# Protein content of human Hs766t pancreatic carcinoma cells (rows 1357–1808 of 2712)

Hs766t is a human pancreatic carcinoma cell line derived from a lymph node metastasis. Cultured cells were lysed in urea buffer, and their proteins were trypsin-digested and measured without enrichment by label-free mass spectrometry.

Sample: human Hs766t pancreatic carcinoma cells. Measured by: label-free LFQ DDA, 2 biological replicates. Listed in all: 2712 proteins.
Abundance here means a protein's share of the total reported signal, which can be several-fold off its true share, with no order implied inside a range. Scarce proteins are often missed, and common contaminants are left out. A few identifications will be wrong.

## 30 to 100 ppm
  ATP-binding cassette sub-family D member 3 (ABCD3) [P28288]
  Palmitoyl-protein thioesterase ABHD10, mitochondrial (ABHD10) [Q9NUJ1]
  sn-1-specific diacylglycerol lipase ABHD11 (ABHD11) [Q8NFV4]
  Acetyl-CoA acetyltransferase, cytosolic (ACAT2) [Q9BWD1]
  Golgi resident protein GCP60 (ACBD3) [Q9H3P7]
  Cytoplasmic aconitate hydratase (ACO1) [P21399]
  Acyl-coenzyme A thioesterase 1 (ACOT1/ACOT2) [Q86TX2]
  Actin-like protein 6A (ACTL6A) [O96019]
  ADP-ribosylhydrolase ARH3 (ADPRS) [Q9NX46]
  Acylglycerol kinase, mitochondrial (AGK) [Q53H12]
  Protein AHNAK2 (AHNAK2) [Q8IVF2]
  Allograft inflammatory factor 1-like (AIF1L) [Q9BQI0]
  Aldehyde dehydrogenase family 16 member A1 (ALDH16A1) [Q8IZ83]
  Aldehyde dehydrogenase X, mitochondrial (ALDH1B1) [P30837]
  Fructose-bisphosphate aldolase C (ALDOC) [P09972]
  AMP deaminase 2 (AMPD2) [Q01433]
  AP-2 complex subunit alpha-2 (AP2A2) [O94973]
  AP-3 complex subunit delta-1 (AP3D1) [O14617]
  AP-3 complex subunit mu-1 (AP3M1) [Q9Y2T2]
  ADP-ribosylation factor 6 (ARF6) [P62330]
  ADP-ribosylation factor GTPase-activating protein 1 (ARFGAP1) [Q8N6T3]
  Arfaptin-1 (ARFIP1) [P53367]
  Rho GTPase-activating protein 17 (ARHGAP17) [Q68EM7]
  ADP-ribosylation factor-like protein 1 (ARL1) [P40616]
  ADP-ribosylation factor-like protein 3 (ARL3) [P36405]
  PRA1 family protein 3 (ARL6IP5) [O75915]
  ADP-ribosylation factor-like protein 8A (ARL8A) [Q96BM9]
  Actin-related protein 2/3 complex subunit 5-like protein (ARPC5L) [Q9BPX5]
  Probable bifunctional dTTP/UTP pyrophosphatase/methyltransferase protein (ASMTL) [O95671]
  V-type proton ATPase subunit C 1 (ATP6V1C1) [P21283]
  V-type proton ATPase subunit G 1 (ATP6V1G1) [O75348]
  BAG family molecular chaperone regulator 2 (BAG2) [O95816]
  Bcl-2-associated transcription factor 1 (BCLAF1) [Q9NYF8]
  Ribosome biogenesis protein BOP1 (BOP1) [Q14137]
  Transcription factor BTF3 homolog 4 (BTF3L4) [Q96K17]
  Calcium-regulated heat-stable protein 1 (CARHSP1) [Q9Y2V2]
  Histone-arginine methyltransferase CARM1 (CARM1) [Q86X55]
  Core-binding factor subunit beta (CBFB) [Q13951]
  PAT complex subunit CCDC47 (CCDC47) [Q96A33]
  CD151 antigen (CD151) [P48509]
  CD81 antigen (CD81) [P60033]
  CD82 antigen (CD82) [P27701]
  Cell division cycle 5-like protein (CDC5L) [Q99459]
  Cyclin-dependent kinase 5 (CDK5) [Q00535]
  CDK5 regulatory subunit-associated protein 3 (CDK5RAP3) [Q96JB5]
  Cyclin-dependent kinase 6 (CDK6) [Q00534]
  CUGBP Elav-like family member 1 (CELF1) [Q92879]
  Cofilin-2 (CFL2) [Q9Y281]
  Chromodomain-helicase-DNA-binding protein 4 (CHD4) [Q14839]
  Charged multivesicular body protein 5 (CHMP5) [Q9NZZ3]
  Chromatin target of PRMT1 protein (CHTOP) [Q9Y3Y2]
  Clathrin light chain A (CLTA) [P09496]
  Clustered mitochondria homolog (CLUH) [K7EIG1]
  CCR4-NOT transcription complex subunit 1 (CNOT1) [A5YKK6]
  Procollagen galactosyltransferase 1 (COLGALT1) [Q8NBJ5]
  COP9 signalosome complex subunit 2 (COPS2) [P61201]
  COP9 signalosome complex subunit 5 (COPS5) [Q92905]
  COP9 signalosome complex subunit 6 (COPS6) [Q7L5N1]
  Ubiquinone biosynthesis monooxygenase COQ6, mitochondrial (COQ6) [Q9Y2Z9]
  Coronin-7 (CORO7) [P57737]
  Coactosin-like protein (COTL1) [Q14019]
  Cytochrome c oxidase subunit 6A1, mitochondrial (COX6A1) [P12074]
  Copine-2 (CPNE2) [Q96FN4]
  Carnitine O-palmitoyltransferase 2, mitochondrial (CPT2) [P23786]
  Adapter molecule crk (CRK) [P46108]
  Quinone oxidoreductase (CRYZ) [Q08257]
  Casein kinase I isoform alpha (CSNK1A1) [P48729]
  Casein kinase II subunit alpha' (CSNK2A2) [P19784]
  Cleavage stimulation factor subunit 1 (CSTF1) [Q05048]
  Cleavage stimulation factor subunit 2 (CSTF2) [P33240]
  C-terminal-binding protein 1 (CTBP1) [Q13363]
  NADH-cytochrome b5 reductase 1 (CYB5R1) [Q9UHQ9]
  CXXC motif containing zinc binding protein (CZIB) [Q9NWV4]
  Dolichyl-diphosphooligosaccharide--protein glycosyltransferase subunit DAD1 (DAD1) [P61803]
  Small ribosomal subunit protein mS29 (DAP3) [P51398]
  Aspartate--tRNA ligase, mitochondrial (DARS2) [Q6PI48]
  m7GpppX diphosphatase (DCPS) [Q96C86]
  dCTP pyrophosphatase 1 (DCTPP1) [Q9H773]
  ATP-dependent RNA helicase DDX18 (DDX18) [Q9NVP1]
  Probable ATP-dependent RNA helicase DDX23 (DDX23) [Q9BUQ8]
  Probable ATP-dependent RNA helicase DDX27 (DDX27) [Q96GQ7]
  Density-regulated protein (DENR) [O43583]
  Diacylglycerol kinase alpha (DGKA) [P23743]
  ATP-dependent RNA helicase DHX30 (DHX30) [Q7L2E3]
  Exosome complex exonuclease RRP44 (DIS3) [Q9Y2L1]
  DnaJ homolog subfamily C member 3 (DNAJC3) [Q13217]
  DnaJ homolog subfamily C member 5 (DNAJC5) [Q9H3Z4]
  DnaJ homolog subfamily C member 7 (DNAJC7) [Q99615]
  DnaJ homolog subfamily C member 8 (DNAJC8) [O75937]
  Protein Dr1 (DR1) [Q01658]
  Developmentally-regulated GTP-binding protein 1 (DRG1) [Q9Y295]
  Desmoplakin (DSP) [P15924]
  Deoxyuridine 5'-triphosphate nucleotidohydrolase, mitochondrial (DUT) [P33316]
  Cytoplasmic dynein 1 light intermediate chain 1 (DYNC1LI1) [Q9Y6G9]
  Enoyl-CoA delta isomerase 2 (ECI2) [O75521]
  Endothelial differentiation-related factor 1 (EDF1) [O60869]
  Epidermal growth factor receptor (EGFR) [P00533]
  Eukaryotic translation initiation factor 1 (EIF1) [P41567]
  Translation initiation factor eIF2B subunit beta (EIF2B2) [P49770]
  Eukaryotic initiation factor 4A-II (EIF4A2) [Q14240]
  Zinc phosphodiesterase ELAC protein 2 (ELAC2) [Q9BQ52]
  Very long chain fatty acid elongase 1 (ELOVL1) [Q9BW60]
  ER membrane protein complex subunit 2 (EMC2) [Q15006]
  Alpha-endosulfine (ENSA) [O43768]
  Erlin-1 (ERLIN1) [O75477]
  Exocyst complex component 4 (EXOC4) [Q96A65]
  Protein FAM162A (FAM162A) [Q96A26]
  Protein FAM50A (FAM50A) [Q14320]
  Mitochondrial fission 1 protein (FIS1) [Q9Y3D6]
  Ras GTPase-activating protein-binding protein 2 (G3BP2) [Q9UN86]
  UDP-glucose 4-epimerase (GALE) [Q14376]
  Polypeptide N-acetylgalactosaminyltransferase 2 (GALNT2) [Q10471]
  GTPase-activating protein and VPS9 domain-containing protein 1 (GAPVD1) [Q14C86]
  H/ACA ribonucleoprotein complex subunit 1 (GAR1) [Q9NY12]
  Lysosomal acid glucosylceramidase (GBA1) [P04062]
  1,4-alpha-glucan-branching enzyme (GBE1) [Q04446]
  Glutamate--cysteine ligase catalytic subunit (GCLC) [P48506]
  Gem-associated protein 5 (GEMIN5) [Q8TEQ6]
  PDZ domain-containing protein GIPC1 (GIPC1) [O14908]
  Beta-galactosidase (GLB1) [P16278]
  GMP reductase 2 (GMPR2) [Q9P2T1]
  Guanine nucleotide-binding protein G(q) subunit alpha (GNAQ) [P50148]
  G-rich sequence factor 1 (GRSF1) [Q12849]
  Histone H1.10 (H1-10) [Q92522]
  Hydroxyacylglutathione hydrolase, mitochondrial (HAGH) [Q16775]
  Heme-binding protein 1 (HEBP1) [Q9NRV9]
  High mobility group protein HMG-I/HMG-Y (HMGA1) [P17096]
  High mobility group protein B3 (HMGB3) [O15347]
  Hydroxymethylglutaryl-CoA lyase, mitochondrial (HMGCL) [P35914]
  Heterogeneous nuclear ribonucleoprotein H2 (HNRNPH2) [P55795]
  Heterochromatin protein 1-binding protein 3 (HP1BP3) [Q5SSJ5]
  Very-long-chain 3-oxoacyl-CoA reductase (HSD17B12) [Q53GQ0]
  Hydroxysteroid dehydrogenase-like protein 2 (HSDL2) [Q6YN16]
  Serine protease HTRA1 (HTRA1) [Q92743]
  Isocitrate dehydrogenase [NAD] subunit beta, mitochondrial (IDH3B) [O43837]
  Interferon-induced protein with tetratricopeptide repeats 2 (IFIT2) [P09913]
  Interferon-induced transmembrane protein 3 (IFITM3) [Q01628]
  Immunoglobulin-binding protein 1 (IGBP1) [P78318]
  Inhibitor of nuclear factor kappa-B kinase-interacting protein (IKBIP) [Q70UQ0]
  NF-kappa-B essential modulator (IKBKG) [Q9Y6K9]
  Inositol monophosphatase 1 (IMPA1) [P29218]
  Inositol polyphosphate 1-phosphatase (INPP1) [P49441]
  Integrator complex subunit 3 (INTS3) [Q68E01]
  Importin-9 (IPO9) [Q96P70]
  Inositol-tetrakisphosphate 1-kinase (ITPK1) [Q13572]
  Isovaleryl-CoA dehydrogenase, mitochondrial (IVD) [P26440]
  Protein jagged-1 (JAG1) [P78504]
  Jupiter microtubule associated homolog 1 (JPT1) [Q9UK76]
  3-ketodihydrosphingosine reductase (KDSR) [Q06136]
  Kinesin-like protein KIF23 (KIF23) [Q02241]
  Kinesin-like protein KIF2A (KIF2A) [O00139]
  Importin subunit alpha-4 (KPNA3) [O00505]
  Importin subunit alpha-7 (KPNA6/KPNA5) [O60684]
  Ragulator complex protein LAMTOR1 (LAMTOR1) [Q6IAA8]
  Ragulator complex protein LAMTOR2 (LAMTOR2) [Q9Y2Q5]
  Ragulator complex protein LAMTOR5 (LAMTOR5) [O43504]
  La-related protein 1 (LARP1) [Q6PKG0]
  Lipoma-preferred partner (LPP) [Q93052]
  Alpha-2-macroglobulin receptor-associated protein (LRPAP1) [P30533]
  Volume-regulated anion channel subunit LRRC8A (LRRC8A) [Q8IWT6]
  U6 snRNA-associated Sm-like protein LSm6 (LSM6) [P62312]
  Acyl-protein thioesterase 2 (LYPLA2) [O95372]
  Protein LZIC (LZIC) [Q8WZA0]
  ADP-ribose glycohydrolase MACROD1 (MACROD1) [Q9BQ69]
  Mitochondrial antiviral-signaling protein (MAVS) [Q7Z434]
  Mini-chromosome maintenance complex-binding protein (MCMBP) [Q9BTE3]
  LRP chaperone MESD (MESD) [Q14696]
  Hepatocyte growth factor receptor (MET) [P08581]
  Methionine aminopeptidase 1 (METAP1) [P53582]
  Methionine aminopeptidase 2 (METAP2) [P50579]
  Glutathione S-transferase 3, mitochondrial (MGST3) [O14880]
  Mitochondrial intermediate peptidase (MIPEP) [Q99797]
  Protein MIX23 (MIX23) [Q4VC31]
  Myosin phosphatase Rho-interacting protein (MPRIP) [Q6WCQ1]
  Large ribosomal subunit protein uL1m (MRPL1) [Q9BYD6]
  Large ribosomal subunit protein uL11m (MRPL11) [Q9Y3B7]
  Large ribosomal subunit protein uL14m (MRPL14) [Q6P1L8]
  Large ribosomal subunit protein uL15m (MRPL15) [Q9P015]
  Large ribosomal subunit protein mL37 (MRPL37) [Q9BZE1]
  Large ribosomal subunit protein mL43 (MRPL43) [Q8N983]
  Small ribosomal subunit protein mS40 (MRPS18B) [Q9Y676]
  Small ribosomal subunit protein mS22 (MRPS22) [P82650]
  Small ribosomal subunit protein mS27 (MRPS27) [Q92552]
  Small ribosomal subunit protein mS31 (MRPS31) [Q92665]
  Small ribosomal subunit protein mS34 (MRPS34) [P82930]
  Small ribosomal subunit protein bS6m (MRPS6) [P82932]
  Ribosome-recycling factor, mitochondrial (MRRF) [Q96E11]
  DNA mismatch repair protein Msh2 (MSH2) [P43246]
  Exosome RNA helicase MTR4 (MTREX) [P42285]
  Metaxin-2 (MTX2) [O75431]
  Myb-binding protein 1A (MYBBP1A) [Q9BQG0]
  c-Myc-binding protein (MYCBP) [Q99417]
  N-alpha-acetyltransferase 10 (NAA10) [P41227]
  N-alpha-acetyltransferase 50 (NAA50) [Q9GZZ1]
  NEDD8-activating enzyme E1 regulatory subunit (NAE1) [Q13564]
  N-acetyl-D-glucosamine kinase (NAGK) [Q9UJ70]
  Nicotinate phosphoribosyltransferase (NAPRT) [Q6XQN6]
  Nuclear cap-binding protein subunit 1 (NCBP1) [Q09161]
  Nck-associated protein 1 (NCKAP1) [Q9Y2A7]
  NADH dehydrogenase [ubiquinone] 1 alpha subcomplex subunit 2 (NDUFA2) [O43678]
  NADH dehydrogenase [ubiquinone] 1 alpha subcomplex subunit 6 (NDUFA6) [P56556]
  NADH dehydrogenase [ubiquinone] 1 alpha subcomplex assembly factor 2 (NDUFAF2) [Q8N183]
  NADH dehydrogenase [ubiquinone] 1 beta subcomplex subunit 4 (NDUFB4) [O95168]
  NADH dehydrogenase [ubiquinone] 1 beta subcomplex subunit 5, mitochondrial (NDUFB5) [O43674]
  NADH dehydrogenase [ubiquinone] flavoprotein 1, mitochondrial (NDUFV1) [P49821]
  NADH dehydrogenase [ubiquinone] flavoprotein 3, mitochondrial (NDUFV3) [P56181]
  Adaptin ear-binding coat-associated protein 2 (NECAP2) [Q9NVZ3]
  Nuclear factor NF-kappa-B p100 subunit (NFKB2) [Q00653]
  H/ACA ribonucleoprotein complex subunit 2 (NHP2) [Q9NX24]
  Deaminated glutathione amidase (NIT1) [Q86X76]
  N-myc-interactor (NMI) [Q13287]
  Nucleolar protein 3 (NOL3) [O60936]
  28S rRNA (cytosine(4447)-C(5))-methyltransferase (NOP2) [P46087]
  Nitric oxide synthase-interacting protein (NOSIP) [Q9Y314]
  NPC intracellular cholesterol transporter 1 (NPC1) [O15118]
  Probable aminopeptidase NPEPL1 (NPEPL1) [Q8NDH3]
  Nuclear protein localization protein 4 homolog (NPLOC4) [Q8TAT6]
  Sterol-4-alpha-carboxylate 3-dehydrogenase, decarboxylating (NSDHL) [Q15738]
  Vesicle-fusing ATPase (NSF) [P46459]
  Cytosolic purine 5'-nucleotidase (NT5C2) [P49902]
  Cytosolic 5'-nucleotidase 3A (NT5C3A) [Q9H0P0]
  N-terminal Xaa-Pro-Lys N-methyltransferase 1 (NTMT1) [Q9BV86]
  Nucleobindin-1 (NUCB1) [Q02818]
  Nucleobindin-2 (NUCB2) [P80303]
  NudC domain-containing protein 1 (NUDCD1) [Q96RS6]
  Nuclear pore complex protein Nup153 (NUP153) [P49790]
  Nuclear pore complex protein Nup214 (NUP214) [P35658]
  Nucleoporin Nup37 (NUP37) [Q8NFH4]
  Nuclear pore complex protein Nup50 (NUP50) [Q9UKX7]
  Nuclear pore complex protein Nup88 (NUP88) [Q99567]
  Nuclear pore complex protein Nup98-Nup96 (NUP98) [P52948]
  OCIA domain-containing protein 1 (OCIAD1) [Q9NX40]
  Polyadenylate-binding protein 2 (PABPN1/BCL2L2) [Q86U42]
  PALM2-AKAP2 fusion protein (PALM2AKAP2) [Q9Y2D5]
  Alpha-parvin (PARVA) [Q9NVD7]
  Pyruvate carboxylase, mitochondrial (PC) [P11498]
  PEST proteolytic signal-containing nuclear protein (PCNP) [Q8WW12]
  Prenylcysteine oxidase 1 (PCYOX1) [Q9UHG3]
  Programmed cell death protein 10 (PDCD10) [Q9BUL8]
  Pyruvate dehydrogenase protein X component, mitochondrial (PDHX) [O00330]
  Pyruvate dehydrogenase phosphatase regulatory subunit, mitochondrial (PDPR) [Q8NCN5]
  Pyridoxal-dependent decarboxylase domain-containing protein 1 (PDXDC1) [Q6P996]
  Pyridoxal kinase (PDXK) [O00764]
  Proline-, glutamic acid- and leucine-rich protein 1 (PELP1) [Q8IZL8]
  Serine/threonine-protein phosphatase PGAM5, mitochondrial (PGAM5) [Q96HS1]
  Glycerol-3-phosphate phosphatase (PGP) [A6NDG6]
  PHD finger-like domain-containing protein 5A (PHF5A) [Q7RTV0]
  Peptidyl-prolyl cis-trans isomerase NIMA-interacting 4 (PIN4) [Q9Y237]
  Serine/threonine-protein kinase N2 (PKN2) [Q16513]
  Phospholipase B-like 1 (PLBD1) [Q6P4A8]
  1-phosphatidylinositol 4,5-bisphosphate phosphodiesterase gamma-1 (PLCG1) [P19174]
  Procollagen-lysine,2-oxoglutarate 5-dioxygenase 1 (PLOD1) [Q02809]
  Plastin-1 (PLS1) [Q14651]
  Plexin-B2 (PLXNB2) [O15031]
  Phosphomannomutase 2 (PMM2) [O15305]
  Protein O-glucosyltransferase 3 (POGLUT3) [Q7Z4H8]
  Serum paraoxonase/arylesterase 2 (PON2) [Q15165]
  Peptidyl-prolyl cis-trans isomerase-like 1 (PPIL1) [Q9Y3C6]
  Protein phosphatase 1 regulatory subunit 12A (PPP1R12A) [O14974]
  Protein phosphatase 3 catalytic subunit alpha (PPP3CA/PPP3CB) [Q08209]
  Ribose-phosphate pyrophosphokinase 2 (PRPS2) [P11908]
  Phosphoribosyl pyrophosphate synthase-associated protein 1 (PRPSAP1) [Q14558]
  Protein PRRC2C (PRRC2C) [Q9Y520]
  PC4 and SFRS1-interacting protein (PSIP1) [O75475]
  26S proteasome non-ATPase regulatory subunit 9 (PSMD9) [O00233]
  Paraspeckle component 1 (PSPC1) [Q8WXF1]
  Small ribosomal subunit protein mS39 (PTCD3) [Q96EY7]
  Prostaglandin E synthase 2 (PTGES2) [Q9H7Z7]
  Serine/threonine-protein phosphatase 2A activator (PTPA) [Q15257]
  Tyrosine-protein phosphatase non-receptor type 11 (PTPN11) [Q06124]
  Pituitary tumor-transforming gene 1 protein-interacting protein (PTTG1IP) [P53801]
  Pyrroline-5-carboxylate reductase 3 (PYCR3) [Q53H96]
  Dihydropteridine reductase (QDPR) [P09417]
  Ras-related protein Rab-18 (RAB18) [Q9NP72]
  Ras-related protein Rab-21 (RAB21) [Q9UL25]
  mRNA export factor RAE1 (RAE1) [P78406]
  Ankycorbin (RAI14) [Q9P0K7]
  Ran-binding protein 3 (RANBP3) [Q9H6Z4]
  RNA-binding protein 12 (RBM12) [Q9NTZ6]
  RNA-binding protein 4 (RBM4) [Q9BWF3]
  Reticulocalbin-2 (RCN2) [Q14257]
  Retinol dehydrogenase 11 (RDH11) [Q8TC12]
  Receptor expression-enhancing protein 5 (REEP5) [Q00765]
  Transcription factor p65 (RELA) [Q04206]
  GTP-binding protein Rheb (RHEB) [Q15382]
  RNA-binding protein with serine-rich domain 1 (RNPS1) [Q15287]
  RNA-binding protein RO60 (RO60) [P10155]
  Rho-associated protein kinase 2 (ROCK2) [O75116]
  Replication protein A 70 kDa DNA-binding subunit (RPA1) [P27694]
  Replication protein A 14 kDa subunit (RPA3) [P35244]
  Ras-related GTP-binding protein C (RRAGC/RRAGD) [Q9HB90]
  Ribonucleoside-diphosphate reductase large subunit (RRM1) [P23921]
  Ribonucleoside-diphosphate reductase subunit M2 (RRM2) [P31350]
  RRP12-like protein (RRP12) [Q5JTH9]
  Ras suppressor protein 1 (RSU1) [Q15404]
  RUN and FYVE domain-containing protein 1 (RUFY1) [Q96T51]
  Protein S100-P (S100P) [P25815]
  Sorting and assembly machinery component 50 homolog (SAMM50) [Q9Y512]
  U4/U6.U5 tri-snRNP-associated protein 1 (SART1) [O43290]
  Spliceosome associated factor 3, U4/U6 recycling protein (SART3) [Q15020]
  Lysosome membrane protein 2 (SCARB2) [Q14108]
  Sec1 family domain-containing protein 1 (SCFD1) [Q8WVM8]
  Syndecan-1 (SDC1) [P18827]
  SEC23-interacting protein (SEC23IP) [Q9Y6Y8]
  Translocation protein SEC63 homolog (SEC63) [Q9UGP8]
  Splicing factor 3B subunit 6 (SF3B6) [Q9Y3B4]
  Small glutamine-rich tetratricopeptide repeat-containing protein alpha (SGTA) [O43765]
  Endophilin-A2 (SH3GL1) [Q99961]
  Endophilin-B1 (SH3GLB1) [Q9Y371]
  Superkiller complex protein 8 (SKIC8) [Q9GZS3]
  Solute carrier family 12 member 4 (SLC12A4) [Q9UP95]
  Neutral amino acid transporter B(0) (SLC1A5) [Q15758]
  Survival of motor neuron-related-splicing factor 30 (SMNDC1) [O75940]
  WD40 repeat-containing protein SMU1 (SMU1) [Q2TAY7]
  U5 small nuclear ribonucleoprotein 40 kDa protein (SNRNP40) [Q96DI7]
  Sorting nexin-2 (SNX2) [O60749]
  Sterol O-acyltransferase 1 (SOAT1) [P35610]
  C-Jun-amino-terminal kinase-interacting protein 4 (SPAG9) [O60271]
  Signal peptidase complex subunit 2 (SPCS2) [Q15005]
  Serine palmitoyltransferase 1 (SPTLC1) [O15269]
  Signal recognition particle subunit SRP54 (SRP54) [P61011]
  Signal recognition particle receptor subunit alpha (SRPRA) [P08240]
  Signal recognition particle receptor subunit beta (SRPRB) [Q9Y5M8]
  Serine/arginine-rich splicing factor 10 (SRSF10) [O75494]
  Serine/arginine-rich splicing factor 5 (SRSF5) [Q13243]
  Serine/arginine-rich splicing factor 9 (SRSF9) [Q13242]
  Translocon-associated protein subunit alpha (SSR1) [P43307]
  Translocon-associated protein subunit delta (SSR4) [P51571]
  Signal transducing adapter molecule 1 (STAM) [Q92783]
  Stimulator of interferon genes protein (STING1) [Q86WV6]
  Syntaxin-12 (STX12) [Q86Y82]
  Syntaxin-6 (STX6) [O43752]
  Syntaxin-binding protein 3 (STXBP3) [O00186]
  Sulfotransferase 1B1 (SULT1B1) [O43704]
  Inactive C-alpha-formylglycine-generating enzyme 2 (SUMF2) [Q8NBJ7]
  Antigen peptide transporter 2 (TAP2) [Q03519]
  Tapasin (TAPBP) [O15533]
  Deoxyribonuclease TATDN1 (TATDN1) [Q6P1N9]
  TBC1 domain family member 2A (TBC1D2) [Q9BYX2]
  Tubulin-folding cofactor B (TBCB) [Q99426]
  Tubulin-specific chaperone D (TBCD) [Q9BTW9]
  Transducin beta-like protein 2 (TBL2) [Q9Y4P3]
  FAST kinase domain-containing protein 4 (TBRG4) [Q969Z0]
  Transcription elongation regulator 1 (TCERG1) [O14776]
  Very-long-chain enoyl-CoA reductase (TECR) [Q9NZ01]
  Thrombomodulin (THBD) [P07204]
  Protein THEM6 (THEM6) [Q8WUY1]
  Thymocyte nuclear protein 1 (THYN1) [Q9P016]
  Nucleolysin TIAR (TIAL1) [Q01085]
  Mitochondrial import inner membrane translocase subunit TIM44 (TIMM44) [O43615]
  Mitochondrial import inner membrane translocase subunit TIM50 (TIMM50) [Q3ZCQ8]
  Mitochondrial import inner membrane translocase subunit Tim9 (TIMM9) [Q9Y5J7]
  TIP41-like protein (TIPRL) [O75663]
  Voltage-gated monoatomic cation channel TMEM109 (TMEM109) [Q9BVC6]
  Transmembrane protein 205 (TMEM205) [Q6UW68]
  Transmembrane protein 33 (TMEM33) [P57088]
  Protein disulfide-isomerase TMX3 (TMX3) [Q96JJ7]
  Transportin-3 (TNPO3) [Q9Y5L0]
  Tensin-3 (TNS3) [Q68CZ2]
  Tumor protein D52 (TPD52) [P55327]
  Tripeptidyl-peptidase 1 (TPP1) [O14773]
  Transformer-2 protein homolog alpha (TRA2A) [Q13595]
  Trafficking protein particle complex subunit 3 (TRAPPC3) [O43617]
  Pachytene checkpoint protein 2 homolog (TRIP13) [Q15645]
  Multifunctional methyltransferase subunit TRM112-like protein (TRMT112) [Q9UI30]
  TSC22 domain family protein 1 (TSC22D1) [Q15714]
  Elongation factor Ts, mitochondrial (TSFM) [P43897]
  Tetraspanin-1 (TSPAN1) [O60635]
  Tubulin gamma-1 chain (TUBG1/TUBG2) [P23258]
  UDP-N-acetylhexosamine pyrophosphorylase (UAP1) [Q16222]
  Ubiquitin-conjugating enzyme E2 C (UBE2C) [O00762]
  Ubiquitin-conjugating enzyme E2 D2 (UBE2D2) [P62837]
  SUMO-conjugating enzyme UBC9 (UBE2I) [P63279]
  Ubiquitin-conjugating enzyme E2 Z (UBE2Z) [Q9H832]
  Ubiquitin-like domain-containing CTD phosphatase 1 (UBLCP1) [Q8WVY7]
  Uridine 5'-monophosphate synthase (UMPS) [P11172]
  Protein unc-45 homolog A (UNC45A) [Q9H3U1]
  Ubiquinol-cytochrome c reductase complex assembly factor 1 (UQCC1) [Q9NVA1]
  Cytochrome b-c1 complex subunit Rieske, mitochondrial (UQCRFS1/UQCRFS1P1) [P47985]
  Uroporphyrinogen decarboxylase (UROD) [P06132]
  Ubiquitin carboxyl-terminal hydrolase 9X (USP9X) [Q93008]
  WASH complex subunit 5 (WASHC5) [Q12768]
  Ribosome biogenesis protein WDR12 (WDR12) [Q9GZL7]
  Exportin-5 (XPO5) [Q9HAV4]
  Transcriptional coactivator YAP1 (YAP1) [P46937]
  YTH domain-containing family protein 3 (YTHDF3) [Q7Z739]
  Zinc finger RNA-binding protein (ZFR) [Q96KR1]
  CAAX prenyl protease 1 homolog (ZMPSTE24) [O75844]
  BUB3-interacting and GLEBS motif-containing protein ZNF207 (ZNF207) [O43670]

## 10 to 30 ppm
  L-aminoadipate-semialdehyde dehydrogenase-phosphopantetheinyl transferase (AASDHPPT) [Q9NRN7]
  Alpha-adducin (ADD1) [P35611]
  Adhesion G protein-coupled receptor E5 (ADGRE5) [P48960]
  Rabankyrin-5 (ANKFY1) [Q9P2R3]
  Anillin (ANLN) [Q9NQW6]
  ADP-ribosylation factor GTPase-activating protein 2 (ARFGAP2) [Q8N6H7]
  V-type proton ATPase subunit H (ATP6V1H) [Q9UI12]
  Apoptosis regulator BAX (BAX) [Q07812]
  2-oxoisovalerate dehydrogenase subunit alpha, mitochondrial (BCKDHA) [P12694]
  CCN family member 1 (CCN1) [O00622]
  Centrosomal protein of 170 kDa (CEP170) [Q5SW79]
  Bifunctional coenzyme A synthase (COASY) [Q13057]
  Cytochrome b5 (CYB5A) [P00167]
  5-hydroxymethyl-dUMP N-hydrolase (DNPH1) [O43598]
  Dual specificity protein phosphatase 3 (DUSP3) [P51452]
  Elongator complex protein 1 (ELP1) [O95163]
  Four and a half LIM domains protein 3 (FHL3) [Q13643]
  FK506-binding protein 15 (FKBP15) [Q5T1M5]
  Transcriptional repressor p66-alpha (GATAD2A) [Q86YP4]
  Golgi-specific brefeldin A-resistance guanine nucleotide exchange factor 1 (GBF1) [Q92538]
  Guanine nucleotide-binding protein G(I)/G(S)/G(O) subunit gamma-12 (GNG12) [Q9UBI6]
  N-acetylglucosamine-6-sulfatase (GNS) [P15586]
  Retinoic acid-induced protein 3 (GPRC5A) [Q8NFJ5]
  Histidine--tRNA ligase, mitochondrial (HARS2) [P49590]
  Host cell factor 1 (HCFC1) [P51610]
  Heme-binding protein 2 (HEBP2) [Q9Y5Z4]
  Hepatocyte growth factor-regulated tyrosine kinase substrate (HGS) [O14964]
  17S U2 SnRNP complex component HTATSF1 (HTATSF1) [O43719]
  Cation-independent mannose-6-phosphate receptor (IGF2R) [P11717]
  Inositol-3-phosphate synthase 1 (ISYNA1) [Q9NPH2]
  Luc7-like protein 3 (LUC7L3) [O95232]
  Mannosyl-oligosaccharide glucosidase (MOGS) [Q13724]
  Metastasis-associated protein MTA2 (MTA2) [O94776]
  Nuclear distribution protein nudE homolog 1 (NDE1) [Q9NXR1]
  NADH dehydrogenase [ubiquinone] 1 beta subcomplex subunit 9 (NDUFB9) [Q9Y6M9]
  NADH dehydrogenase [ubiquinone] iron-sulfur protein 6, mitochondrial (NDUFS6) [O75380]
  Protein NipSnap homolog 1 (NIPSNAP1) [Q9BPW8]
  Nucleoporin NUP35 (NUP35) [Q8NFH5]
  Nucleoporin Nup43 (NUP43) [Q8NFH3]
  Choline-phosphate cytidylyltransferase A (PCYT1A) [P49585]
  2',5'-phosphodiesterase 12 (PDE12) [Q6L8Q7]
  Phosphoacetylglucosamine mutase (PGM3) [O95394]
  Pinin (PNN) [Q9H307]
  Protein kinase C alpha type (PRKCA) [P17252]
  Peroxiredoxin-like 2A (PRXL2A) [Q9BRX8]
  Pentatricopeptide repeat-containing protein 1, mitochondrial (PTCD1) [O75127]
  Tyrosine-protein phosphatase non-receptor type 12 (PTPN12) [Q05209]
  Transcriptional regulator protein Pur-beta (PURB) [Q96QR8]
  Ras-related protein Rap-2b (RAP2B/RAP2A) [P61225]
  Chaperone Ric-8A (RIC8A) [Q9NPQ8]
  Signal peptidase complex catalytic subunit SEC11A (SEC11A) [P67812]
  Protein transport protein Sec23B (SEC23B) [Q15437]
  Protein transport protein Sec24B (SEC24B) [O95487]
  Selenide, water dikinase 1 (SEPHS1) [P49903]
  Serpin B8 (SERPINB8) [P50452]
  SHC-transforming protein 1 (SHC1) [P29353]
  Schlafen family member 5 (SLFN5) [Q08AF3]
  Small nuclear ribonucleoprotein E (SNRPE) [P62304]
  Syntaxin-4 (STX4) [Q12846]
  Tumor-associated calcium signal transducer 2 (TACSTD2) [P09758]
  E3 ubiquitin-protein ligase TRIM47 (TRIM47) [Q96LD4]
  Utrophin (UTRN) [P46939]
  Zinc finger protein 185 (ZNF185) [O15231]